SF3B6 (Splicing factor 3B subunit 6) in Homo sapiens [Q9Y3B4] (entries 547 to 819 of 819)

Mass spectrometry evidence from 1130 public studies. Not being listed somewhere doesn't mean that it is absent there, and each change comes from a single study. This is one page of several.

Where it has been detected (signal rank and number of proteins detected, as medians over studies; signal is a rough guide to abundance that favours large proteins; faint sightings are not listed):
- colon mucosa	rank 2300 of 4600 (2 studies, 2200 to 2300)
- bone marrow stromal stem cells	rank 2000 of 3700 (1 study)
- SKOV3-IP1 cells	rank 2700 of 6300 (1 study)
- skin-derived mast cells	rank 2200 of 4100 (1 study)
- THP-1 macrophages (Homo sapiens with Vaccinia virus)	rank 2900 of 7200 (1 study)
- GSC456 glioblastoma stem cells	rank 2800 of 7000 (1 study)
- LX-2 cells	rank 2900 of 7300 (2 studies, 1500 to 4200)
- A1847 cells	rank 2200 of 4400 (1 study)
- WPMY-1 cells	rank 1900 of 3100 (1 study)
- H4 cells	rank 2400 of 5100 (1 study)
- intestinal epithelial cell monolayers	rank 2500 of 5500 (1 study)
- H4 neuroglioma cells	rank 2000 of 3500 (1 study)
- cardiac fibroblasts	rank 2100 of 3900 (1 study)
- NCI-H1568 cells	rank 2900 of 7200 (1 study)
- pericytes (Homo sapiens with Severe acute respiratory syndrome coronavirus 2)	rank 2700 of 6500 (1 study)
- H9 embryonic stem cells	rank 2300 of 4600 (1 study)
- skull	rank 2400 of 5100 (1 study)
- iPSC-derived astrocytes (Homo sapiens with JC polyomavirus)	rank 3000 of 7600 (1 study)
- tumor	rank 2700 of 6200 (1 study)
- internal thoracic artery endothelial cells	rank 1900 of 3000 (1 study)
- C3A cells	rank 2000 of 3400 (1 study)
- RC-K8 cells	rank 3100 of 7800 (1 study)
- trophoblast stem cells	rank 2500 of 5200 (2 studies, 2300 to 2700)
- fibroblasts (Homo sapiens with Murine respirovirus)	rank 3000 of 7300 (1 study)
- macrophages	rank 2200 of 3900 (1 study)
- blastocyst	rank 2700 of 5800 (1 study)
- urothelial tumoroids	rank 2200 of 3800 (1 study)
- MCF7-TR cells	rank 2000 of 3100 (1 study)
- conventional CD4+ T cells	rank 1900 of 3000 (1 study)
- ovarian carcinoma	rank 2400 of 4400 (1 study)
- MUTZ-3 cells	rank 2300 of 4200 (1 study)
- bone marrow mesenchymal stromal cells	rank 2500 of 4800 (2 studies, 1900 to 3100)
- synovial fibroblasts	rank 2800 of 6000 (1 study)
- hepatic stellate cells	rank 2900 of 6400 (1 study)
- low-grade serous ovarian carcinoma cell lines	rank 2700 of 5500 (1 study)
- skin mast cells	rank 2000 of 2900 (1 study)
- skeletal muscle myotubes	rank 2100 of 3400 (2 studies, 1900 to 2300)
- placental villi (Homo sapiens with Zika virus)	rank 2100 of 3200 (1 study)
- skeletal muscle	rank 2300 of 3900 (2 studies, 2200 to 2400)
- patient-derived tumoroids	rank 3000 of 6600 (1 study)
- MCF7 and T47D cells	rank 3200 of 7400 (1 study)
- urinary bladder	rank 2500 of 4600 (1 study)
- exocrine pancreas parenchyma	rank 2900 of 5900 (1 study)
- HPAF-II cells	rank 2300 of 3800 (2 studies, 1500 to 3100)
- placental villi	rank 2100 of 3200 (1 study)
- germinal vesicle oocytes	rank 2900 of 6000 (1 study)
- high-grade glioma	rank 2200 of 3500 (2 studies, 1500 to 2900)
- 2-cell embryo	rank 2900 of 6100 (1 study)
- SK-BR-3 cells	rank 2500 of 4500 (2 studies, 1000 to 4000)
- femoral artery	rank 2300 of 3600 (1 study)
- spleen	rank 2200 of 3200 (1 study)
- H226 cells	rank 2100 of 3100 (1 study)
- hepatic progenitor cells	rank 2200 of 3400 (1 study)
- adrenal gland	rank 3200 of 6900 (2 studies, 2100 to 4300)
- BT40 cells	rank 2600 of 4600 (1 study)
- intermediate monocytes	rank 2500 of 4100 (1 study)
- pelvis	rank 2800 of 5400 (1 study)
- RERF-LC-KJ cells	rank 2200 of 3300 (1 study)
- liver	rank 2700 of 4800 (13 studies, middle half 2200 to 3100)
- limbal epithelial stem cells	rank 2500 of 4100 (1 study)
- HFFF-TERT fibroblasts (Homo sapiens with Human betaherpesvirus 5)	rank 3400 of 7800 (1 study)
- organotypic epidermis	rank 3200 of 6700 (1 study)
- cortical organoids	rank 2700 of 4900 (3 studies, 2700 to 2900)
- iPSC-derived macrophages	rank 3300 of 7200 (2 studies, 2400 to 4200)
- ERα-CALUX cells	rank 2700 of 4700 (1 study)
- HFF-1 cells	rank 2700 of 4700 (4 studies, 1700 to 2900)
- hepatocytes	rank 2700 of 4800 (4 studies, 2300 to 2900)
- differentiated neural progenitor cells	rank 3000 of 5900 (1 study)
- choroid plexus organoids	rank 3100 of 6300 (1 study)
- astrocytes	rank 2500 of 4000 (3 studies, 1200 to 2600)
- Tig120 fibroblasts	rank 2400 of 3500 (1 study)
- blood neutrophils	rank 2500 of 4000 (5 studies, 1100 to 3400)
- urothelial cells (Homo sapiens with BK polyomavirus)	rank 3500 of 7500 (1 study)
- urothelial cells	rank 3500 of 7500 (1 study)
- kidney tubulointerstitium	rank 3400 of 6800 (1 study)
- occipital cortex	rank 2500 of 3800 (1 study)
- paraganglioma	rank 2400 of 3500 (1 study)
- MEL202 R625G-DEG cells	rank 3700 of 7900 (1 study)
- cervical squamous cell carcinoma cells	rank 3300 of 6300 (1 study)
- coronary artery smooth muscle cells	rank 2500 of 3600 (2 studies, 2400 to 2600)
- bronchial epithelial cells (Homo sapiens with Severe acute respiratory syndrome coronavirus 2)	rank 3000 of 5400 (1 study)
- brain	rank 3100 of 5500 (2 studies, 2300 to 3900)
- anterior lens capsule	rank 3100 of 5500 (1 study)
- bronchoalveolar lavage fluid	rank 2900 of 4600 (1 study)
- TEX cells	rank 3500 of 6800 (1 study)
- carotid atherosclerotic plaque	rank 2800 of 4400 (1 study)
- LNCaP AI cells	rank 3500 of 6700 (1 study)
- OKF6/TERT1 cells	rank 2700 of 4100 (1 study)
- HFF-1 cells (Homo sapiens with Human betaherpesvirus 5)	rank 3000 of 5100 (1 study)
- renal proximal tubular epithelial cells	rank 3700 of 7500 (1 study)
- right atrial appendage	rank 2700 of 3900 (1 study)
- synovial membrane	rank 3600 of 7000 (1 study)
- gingival fibroblasts (Homo sapiens with Human alphaherpesvirus 1)	rank 3100 of 5200 (1 study)
- stem cell-derived cardiomyocyte aggregates	rank 2700 of 4000 (1 study)
- mammary epithelial and breast cancer cell lines	rank 2900 of 4300 (1 study)
- heart	rank 2800 of 4200 (1 study)
- renal proximal tubular epithelial cells (Homo sapiens with BK polyomavirus)	rank 3800 of 7500 (1 study)
- bronchial epithelial cells (Homo sapiens with Severe acute respiratory syndrome-related coronavirus)	rank 3300 of 5400 (1 study)
- LM2 cells	rank 3900 of 7400 (1 study)
- HPNE cells	rank 3200 of 4900 (1 study)
- white matter	rank 3800 of 6900 (1 study)
- pelvis bone marrow	rank 3400 of 5500 (1 study)
- thoracic aorta	rank 3900 of 6800 (1 study)
- pancreatic stroma	rank 3500 of 5300 (1 study)
- ovarian clear cell carcinoma cells	rank 3700 of 6100 (1 study)
- cerebral cortex	rank 3600 of 5600 (1 study)
- left ventricle	rank 3900 of 6700 (2 studies, 3500 to 4400)
- myocardium	rank 3700 of 6000 (1 study)
- HCCLM3 cells	rank 3700 of 5800 (1 study)
- prefrontal cortex	rank 4500 of 8500 (1 study)
- D283 Med cells	rank 4800 of 9600 (1 study)
- heart left ventricle	rank 4000 of 6800 (2 studies, 3200 to 4900)
- liver spheroids	rank 3800 of 5900 (1 study)
- mesangial cells	rank 4200 of 6800 (1 study)
- induced hepatocytes	rank 4000 of 5900 (1 study)
- NCI-H929 cells	rank 5400 of 8500 (1 study)
- JJN-3 cells	rank 5600 of 8400 (1 study)

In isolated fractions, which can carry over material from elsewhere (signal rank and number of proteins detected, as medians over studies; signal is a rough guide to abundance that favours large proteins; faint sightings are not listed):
- U2OS cells, chromatin	rank 170 of 3600 (2 studies, 100 to 240)
- foreskin fibroblasts, nucleus	rank 210 of 4500 (1 study)
- HEK293F cells, nucleus	rank 240 of 5100 (1 study)
- IMR-90 cells, soluble fraction	rank 320 of 7100 (1 study)
- IMR-90 cells, insoluble fraction	rank 390 of 7300 (1 study)
- U2OS cells, nucleus	rank 250 of 2300 (2 studies, 150 to 340)
- HEK293 cells, nucleoplasm	rank 330 of 4000 (1 study)
- MDA-MB-231 cells, nucleus	rank 390 of 4600 (1 study)
- HEK293 cells, Sarkosyl-soluble fraction	rank 340 of 3300 (1 study)
- KBM-7 cells, chromatin	rank 350 of 3200 (1 study)
- HEK293 cells, chromatin	rank 470 of 4500 (1 study)
- naive pluripotent stem cells, chromatin	rank 530 of 5600 (1 study)
- coronary artery endothelial cells, nucleus	rank 280 of 1200 (1 study)
- SU-DHL-5 cells, chromatin	rank 480 of 3400 (1 study)
- U2OS cells, microtubule-enriched residue	rank 510 of 2800 (1 study)
- A549 cells, nucleus	rank 390 of 1500 (1 study)
- MCF7 cells, extracellular vesicles	rank 510 of 2600 (1 study)
- AC16 cells, extracellular vesicles	rank 450 of 2000 (1 study)
- NGP cells, plasma membrane	rank 770 of 5500 (1 study)
- AMO-1 cells, cell surface	rank 600 of 3300 (2 studies, 460 to 740)
- iPSC-derived cardiac fibroblast matrix, decellularized extracellular matrix	rank 820 of 5700 (1 study)
- fetal cortex cerebroids, soluble ECM fraction	rank 590 of 2800 (1 study)
- HD-MB03 cells, nucleus	rank 570 of 2200 (1 study)
- Jurkat cells, extracellular vesicles	rank 740 of 3600 (1 study)
- HCT116 cells, nucleus	rank 750 of 3700 (2 studies, 360 to 1100)
- HEK293 cells, mitochondria	rank 1200 of 7000 (2 studies, 850 to 1500)
- HEK293 cells, exported nanoparticle-condensate complexes	rank 700 of 2500 (1 study)
- MM.1S cells, cell surface	rank 790 of 2900 (1 study)
- virions (Zaire ebolavirus with Homo sapiens)	rank 860 of 3300 (1 study)
- fibroblasts, nucleus	rank 1300 of 6600 (1 study)
- fibroblasts, nucleus (Homo sapiens with Murine respirovirus)	rank 1300 of 6600 (1 study)
- BLaER1 cells, chromatin	rank 1200 of 4800 (1 study)
- NLF cells, plasma membrane	rank 1100 of 4300 (1 study)
- NB-EBC1 cells, plasma membrane	rank 1300 of 5000 (1 study)
- kidney organoids, cellular fraction	rank 1200 of 4100 (1 study)
- rhabdomyosarcoma cells, membranes	rank 1300 of 4500 (1 study)
- engineered vascular tissue, ECM-enriched extract (guanidine)	rank 2000 of 7800 (1 study)

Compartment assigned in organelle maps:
- nucleus	U2OS cells, NCI-H1568 cells, NCI-H727 cells, Flp-In 293 cells, HEK293 cells, THP-1 cells, iNeurons, CFBE41o- cells

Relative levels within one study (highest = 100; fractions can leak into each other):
- SEM cells cell surface 100, RS4;11 cells cell surface 94, BV-173 cells cell surface 80, REH cells cell surface 77, down to KOPN-8 cells cell surface 49
- RPMI-7951 cells 100, A375 cells 82, G-361 cells 68, SH-4 cells 61, down to SK-MEL-3 cells 47
- embryonic stem cells 100, 2102Ep cells 87, foreskin fibroblasts 36
- stromal vascular fraction 100, white adipose tissue 67, adipocytes 44
- SW1990 cells 100, MIA PaCa-2 cells 91, PANC-1 cells 47, AsPC-1 cells 42, down to HPAC cells 24
- fractions of neural stem cells: nucleus 100, whole 52, cytosol 49
- fractions of MDA-MB-231 cells: small extracellular vesicles 100, large extracellular vesicles 54, blebbisomes 52, motile vesicles 30

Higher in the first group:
- human A375 melanoma cells; vemurafenib (24 h) vs untreated: 1.7× (n=3)
- primary human brain astrocytes cultured from healthy cortical tissue; HIV-1 and SARS-CoV-2 co-infection vs mock: 1.3× (n=3)
- primary normal human bronchial epithelial cells (NHBE) grown in culture; SARS-CoV-2 infection vs mock, both vehicle-treated: 2.6× (n=6)
- colorectal adenocarcinoma tissue of colorectal cancer patients vs colonic mucosa of colorectal cancer patients; colorectal adenocarcinoma vs matched benign colonic mucosa: 1.9× (n=15)
- cultured human cells; FBL knockdown vs scrambled control, 96 h: 1.3× (n=3)
- esophageal biopsies from people; active eosinophilic esophagitis vs controls without active disease: 1.7× (n=15)
- human HAP1 cells; IFNα2a vs untreated, in USP18 knockout: 1.8× (n=3)
- urea-soluble insoluble fraction of human HEK293 cells transfected with huntingtin exon 1 constructs; Httex1 72Q-GFP vs GFP alone: 3.5× (n=3)
- human HEK293T cells; MG132 vs DMSO in complete medium: 1.7× (n=4)
- human HEK293T cells; MG132 vs DMSO in cysteine-free medium: 2.2× (n=4)
- polysomes isolated from human Huh7 cells; poliovirus (4 h) vs mock: 2.4× (n=3)
- human Huh7.5 hepatoma cells transduced with lentivirus; Zika virus infection vs mock, in empty-vector control cells: 1.6× (n=4)
- human Huh7.5 hepatoma cells transduced with lentivirus; dengue virus 2 infection vs mock, in empty-vector control cells: 1.7× (n=5)
- human induced pluripotent stem cells 201B7 vs human dermal fibroblasts HDF1388 in culture; iPSC 201B7 vs parental dermal fibroblasts: 2.1× (n=3)
- small extracellular vesicles from the supernatant of human iPSC-derived astrocytes; JC polyomavirus infection (day 14) vs mock infection: 2.9× (n=4)
- small extracellular vesicles from the supernatant of human iPSC-derived astrocytes; JC polyomavirus infection (day 28) vs mock infection: 4.7× (n=4)
- liver tissue from patients with hepatocellular carcinoma; hepatocellular carcinoma tumor vs adjacent non-tumor tissue: 1.9× (n=124)
- WHO grade I meningioma tumour tissue from patients; formalin-fixed paraffin-embedded vs fresh frozen preservation: 2.8× (n=8)
- formalin-fixed paraffin-embedded pancreas tissue from people; acinar cell carcinoma vs normal: 1.8× (n=9)
- formalin-fixed paraffin-embedded pancreas tissue from people; pancreatoblastoma vs normal: 2.3× (n=9)
- human induced pluripotent stem cell-derived retinal pigment epithelium monolayers; 48 h after enzymatic dissociation vs undissociated monolayer: 1.4× (n=3)
- patient-derived SU-DIPGXIII diffuse midline glioma cells; FB23-2 (8 µM, 24 h) vs DMSO: 1.8× (n=3)
- culture supernatant of human THP-1 cells; TNF plus cycloheximide (24 h) vs before treatment: 2.3× (n=4)
- culture supernatant of human U937 cells; TNF plus Smac mimetic plus IDN-6556 (3 h) vs untreated: 2.1× (n=4)
- uterine fibroid tissue from women undergoing surgery vs uterine myometrium tissue from women undergoing surgery for uterine fibroids; fibroid vs myometrium: 1.3× (n=39)

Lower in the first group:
- human cerebral organoids derived from stem cells; day 70 vs day 0 of differentiation: 1.4× (n=4)
- human cerebral organoids derived from stem cells; day 120 vs day 0 of differentiation: 1.6× (n=4)
- human colorectal cancer patient-derived organoid cells; IKKα knockout vs wild type: 2.6× (n=3)
- human HT-1080 fibrosarcoma cells; miR-940 overexpression vs control pre-miR transfection: 1.7× (n=4)
- human hTERT RPE-1 retinal pigment epithelial cells; ionizing radiation-induced senescence vs proliferating cells: 2× (n=4)
- human hiPSC-derived Ngn2-induced neurons vs human hiPSCs; Ngn2-induced neurons (18 days) vs hiPSCs: 1.8× (n=2)
- H9 human embryonic stem cells differentiating into induced neurons by NGN2 induction; day 1 vs day 0 of neuronal differentiation: 1.4× (n=2)
- H9 human embryonic stem cells differentiating into induced neurons by NGN2 induction; day 2 vs day 0 of neuronal differentiation: 1.4× (n=2)
- H9 human embryonic stem cells differentiating into induced neurons by NGN2 induction; day 8 vs day 0 of neuronal differentiation: 1.3× (n=2)
- H9 human embryonic stem cells differentiating into induced neurons by NGN2 induction; day 10 vs day 0 of neuronal differentiation: 1.4× (n=2)
- H9 human embryonic stem cells differentiating into induced neurons by NGN2 induction; day 12 vs day 0 of neuronal differentiation: 1.3× (n=2)
- human iPSC-derived NGN2-induced glial-free excitatory neurons (igNeurons) differentiated from iPSCs; 9 days of differentiation vs undifferentiated iPSCs: 2× (n=3)
- human iPSC-derived NGN2-induced glial-free excitatory neurons (igNeurons) differentiated from iPSCs; day 40 neurons vs undifferentiated iPSCs: 4.6× (n=3)
- human iPSC-derived cells carrying doxycycline-inducible NGN2, cultured feeder-free; day 7 of neuronal induction vs undifferentiated iPSCs: 1.7× (n=3)
- human iPSC-derived cells carrying doxycycline-inducible NGN2, cultured feeder-free; day 14 of neuronal induction vs undifferentiated iPSCs: 1.9× (n=3)
- human iPSC-derived cardiomyocytes; day 60 vs day 5 of maturation, cTnC D65A mutant: 5.1× (n=3)
- human induced pluripotent stem cells differentiated into keratinocytes in culture; day 17 of differentiation vs day 0: 1.7× (n=5)
- human Ff-I01 iPSCs differentiated into hepatocyte-like cells in 2D culture; day 21 of differentiation vs day 0 iPSCs: 1.5× (n=3)
- lysosomes isolated by Lyso-IP from human K562 CRISPRi cells (total lysosomal extract); MYLIP knockdown vs non-targeting control: 1.4× (n=3)
- lysosomes isolated by Lyso-IP from human K562 CRISPRi cells (total lysosomal extract); ATP6V1E1 knockdown vs non-targeting control: 2× (n=3)
- fresh-frozen tumour tissue from patients with liver or bile duct cancers; hepatocellular carcinoma vs intrahepatic cholangiocarcinoma on normal liver: 1.7× (n=6)
- formalin-fixed paraffin-embedded liver tissue from patients with hepatocellular carcinoma; lymphocyte-rich hepatocellular carcinoma vs adjacent normal tissue: 1.7× (n=13)
- human MCF-7 breast cancer cells FACS-sorted from 3D spheroids; co-culture with neural progenitor cells vs spheroids alone: 1.4× (n=4)
- human MDA-MB-231 breast cancer cells; palbociclib (7 days) vs DMSO, in serum-containing medium: 1.9× (n=2)
- human MDA-MB-231 breast cancer cells; palbociclib (7 days) vs DMSO, serum-free medium for the last 24 h: 1.7× (n=3)
- serum-free culture medium of human MDA-MB-231 breast cancer cells; palbociclib (7 days) vs DMSO: 1.3× (n=3)
- human OV231 ovarian cancer cells; wheldone (1 µM, 24 h) vs DMSO: 1.5× (n=3)
- bioprinted 3D vascularized placenta barrier tissue models made from primary human trophoblasts and stroma cells; late-stage vs early-stage model: 7.3× (n=3)
- human ReNcell neural stem cells differentiated into neurons; day 8 vs day 0 of neuronal induction, 2D culture: 1.4× (n=2)
- human ReNcell neural stem cells differentiated into neurons; day 18 vs day 0 of neuronal induction, 2D culture: 1.5× (n=2)
- human ReNcell neural stem cells differentiated into neurons; day 18 vs day 0 of neuronal induction, 3D culture: 1.7× (n=2)
- human RPE1 cells arrested in G1 with palbociclib; palbociclib 6 days vs 2 days: 1.3× (n=3)
- full-thickness skin biopsies from leg wounds of healthy older adults; 2 days after wounding vs 1 day after wounding: 1.8× (n=14)
- human SUM159 breast cancer cells; MZ1-resistant vs parental: 1.7× (n=4)
- human WI-38 fibroblast cells; aging vs control: 1.8×

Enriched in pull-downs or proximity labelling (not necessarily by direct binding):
- anti-HA pull-downs from human A549 cells expressing HA-tagged viral proteins; HA-SARS-CoV-2 N pull-down vs control pull-down: 3.4× (n=4)
- immunoprecipitates from cultured human cells carrying a control Renilla sgRNA; DHX15 pull-down vs control IgG: 26× (n=3)
- Sid-bait resin pull-downs from human cultured cells; Sid bait pull-down vs resin without bait, untreated cells: quantified only in untreated, Sid (n=3)
- Sid-bait resin pull-downs from human cultured cells; Sid bait pull-down vs resin without bait, monensin-treated cells: 16× (n=3)
- tagged-bait pull-downs from human Flp-In T-REx 293 cells; ADAR1 p110 wild-type bait vs GFP control bait, no interferon: quantified only in p110 WT untreated (n=3)
- tagged-bait pull-downs from human Flp-In T-REx 293 cells; ADAR1 p150 wild-type bait vs GFP control bait, no interferon: quantified only in p150 WT untreated (n=2)
- tagged-bait pull-downs from human Flp-In T-REx 293 cells; ADAR1 p150 EAA mutant bait vs GFP control bait, no interferon: quantified only in p150 EAA untreated (n=3)
- chromatin immunoprecipitates from doxycycline-induced human H9-TCF7L1 embryonic stem cells; anti-FLAG (FLAG-TCF7L1) pull-down vs IgG control: 12× (n=3)
- anti-GFP pull-downs from human HCT116 cells; UTP4-GFP pull-down vs control: 2.8× (n=3)
- streptavidin pull-downs of biotinylated proteins from human HEK293 cells expressing BioID2 fusions; nsp1-BioID2 pull-down vs BioID2-HA control pull-down: 17× (n=2)
- streptavidin pull-downs from human HEK293 cells; BirA*Flag-tLT330 pull-down vs BirA*Flag alone: 3.6× (n=3)
- streptavidin pull-downs from human HEK293 cells; tLT330-BirA*Flag pull-down vs BirA*Flag alone: 4× (n=3)
- anti-GFP pull-downs from human HEK293-derived cells; TTC33-EGFP pull-down vs non-tagged control: quantified only in TTC33-EGFP (n=3)
- pull-downs from human HEK293 cells; MBP-TTC33 pull-down vs empty-vector control: 70× (n=2)
- endogenous immunopurifications from human HEK293A cells; YAP1 antibody IP in parental cells vs YAP1 antibody IP in YAP1 knockout cells: 2.1× (n=3)
- Strep-Tactin pull-downs from human HEK293T cell lysate; H1.2 pull-down vs empty beads: 13× (n=3)
- Strep-tag pull-downs from human HEK293T cell lysate with recombinant H1.2 bait vs Strep-tag pull-downs from human HEK293T cell lysate with no bait protein; H1.2 pull-down vs beads only: 12× (n=3)
- anti-FLAG pull-downs from human HEK293T cells transiently transfected with 3xFLAG constructs; 3xFLAG-DIDO3 pull-down vs empty vector: quantified only in DIDO3 (n=3)
- anti-FLAG pull-downs from human HEK293T cells transiently transfected with 3xFLAG constructs; 3xFLAG-DIDO3 ΔN pull-down vs empty vector: quantified only in DIDO3 ΔN (n=3)
- anti-GFP pull-downs from human HEK293T cells expressing EGFP-RBM10 vs anti-GFP pull-downs from human HEK293T cells expressing EGFP; EGFP-RBM10 pull-down vs EGFP alone, both untreated: quantified only in RBM10 untreated (n=3)
- anti-FLAG pull-downs from mitochondria of human HEK293T cells; TOMM22-FLAG pull-down vs empty vector pull-down: 2.4× (n=4)
- anti-FLAG pull-downs from human HEK293T cells expressing dCas9 and a CXCR4-targeting gRNA; MCP-HSF1-VIRF2 pull-down vs unfused MCP pull-down: 3.7× (n=4)
- anti-FLAG pull-downs from human HEK293T cells expressing dCas9 and a CXCR4-targeting gRNA; MCP-VIRF2-HSF1 pull-down vs unfused MCP pull-down: 2.9× (n=4)
- anti-FLAG pull-downs from human HEK293T cells expressing dCas9 and a CXCR4-targeting gRNA; MCP-MLLx3-HSF1 pull-down vs unfused MCP pull-down: 2× (n=4)
- anti-FLAG pull-downs from human HEK293T cells expressing dCas9 and a CXCR4-targeting gRNA; MCP-HSF1-BEL1 pull-down vs unfused MCP pull-down: 3.2× (n=4); this study has 2 more such comparisons
- anti-HA pull-downs from human Huh7.5 hepatoma cells; HA-tagged IGF2BP2 pull-down vs empty-vector control pull-down, mock-infected: quantified only in IGF2BP2 mock (n=5)
- streptavidin bead pull-downs from lysate of human INA-6 myeloma cells; probe BG135 pull-down vs control beads: 11× (n=3)
- anti-FLAG pull-downs from nuclear extract of human induced pluripotent stem cells; MBD3-3xFLAG pull-down vs untagged control pull-down: 2.1× (n=3)
- streptavidin pull-downs of biotinylated proteins from human MRC-5/hTERT lung fibroblasts expressing TurboID fusions; IRF9-TurboID vs TurboID-GFP, both with IFN-α2 for 120 min: 6.4× (n=3)
- streptavidin bead pull-downs from human ovarian cancer epithelial cell lysate; vA-202 lncRNA pull-down vs beads-only control: quantified only in vA-202 RNA (n=3)
- streptavidin pull-downs from human RCC4 clear cell renal carcinoma cells expressing TurboID fusions; HILPDA-TurboID pull-down vs NES-TurboID pull-down: quantified only in HILPDA bait (n=2)
- anti-EdU/streptavidin pull-downs of repaired chromatin from hTert-immortalised human skin fibroblasts; UVC-irradiated EdU-labelled vs UVC-irradiated unlabelled: 2.2× (n=3)
- immunoprecipitates from human U2OS cells; MCL1 pull-down vs control IgG, in control siRNA cells: 2.9× (n=3)
- immunoprecipitates from human U2OS cells; MCL1 pull-down vs control IgG, in HUWE1 siRNA cells: 3.7× (n=3)

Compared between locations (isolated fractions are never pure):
- Homo sapiens; embryonal carcinoma cells vs foreskin fibroblasts: 2.6× higher (n=3)
- Homo sapiens; primary adipocytes vs stromal vascular fraction: 2.2× lower (n=7)
- Homo sapiens CD4+ T cells; nucleus vs cytosol, resting cells: 3.8× higher (n=3)
- cortical brain tissue of healthy adult humans; isolated cerebral vessels vs bulk cortical tissue: quantified only in Isolated vessels (n=4)
- Homo sapiens cultured cells; nucleus vs cytoplasm in mock-infected cells: 18× higher (n=4)
- Homo sapiens; embryonic stem cells vs foreskin fibroblasts: 2.8× higher (n=3)
- Homo sapiens; foreskin fibroblasts vs H9 embryonic stem cells: 1.4× lower (n=3)
- Homo sapiens; foreskin fibroblasts vs HS980 embryonic stem cells: 1.4× lower (n=3)
- Homo sapiens foreskin fibroblasts; nuclear vs cytoplasmic fraction, mock-infected: 24× higher (n=3)
- Homo sapiens HEK293F cells; nuclear fraction vs cytoplasmic fraction: 13× higher (n=4)
- Homo sapiens; HUVECs vs iPSCs: 2× lower (n=3)
- Homo sapiens iPSC-derived cortical neurons; neurites vs somata, wild-type ZNF804A: 2× lower (n=5)
- sorted cells of the IDH1-mutant astrocytoma-derived line LGG275 after growth factor withdrawal; CD44-negative GLAST-negative oligodendrocyte-like cells vs CD44-positive GLAST-positive astrocyte-like cells: 1.6× higher (n=3)
- extracellular vesicles from human MDA-MB-231 breast cancer cells; MoVes vs small EVs: 2.9× lower (n=3)
- human neural stem cells; nucleus vs whole cell input: 1.9× higher (n=4)
- human neural stem cells; nucleus vs cytosol: 2× higher (n=4)

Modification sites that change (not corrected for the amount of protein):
- K29 acetylation (Q9Y3B4): human HAP1 cells; HDAC3 knockout with catalytically inactive HDAC3 vs wild type: 1.5× higher (n=3)